**Free amino acids in cultured pre-B cells from Eμ-Myc transgenic mice**

Pre-B cells were derived from the bone marrow of Eμ-Myc mice, which carry a Myc transgene driven by the immunoglobulin heavy-chain enhancer and are prone to B-cell lymphoma. The cells were grown in a rich DMEM/IMDM medium with fetal calf serum and glutamine, and free amino acids were measured in cell pellets by targeted LC-MS/MS. The study asked whether MYC suppresses autophagy and so reduces free amino acids in the cells.

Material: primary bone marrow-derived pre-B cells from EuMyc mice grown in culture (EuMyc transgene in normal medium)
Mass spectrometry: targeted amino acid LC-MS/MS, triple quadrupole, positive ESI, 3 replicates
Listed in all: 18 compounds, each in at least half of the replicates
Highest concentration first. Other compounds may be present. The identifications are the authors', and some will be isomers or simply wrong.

Glutamine
Glutamic acid
Glycine
Aspartic acid
Threonine
Proline
Alanine
Serine
Isoleucine
Leucine
Valine
Methionine
Tyrosine
Phenylalanine
Asparagine
Arginine
Histidine
Tryptophan

Glutamine and glutamate dominate the free pool, followed by glycine, aspartate and threonine. Tryptophan and histidine are among the least abundant.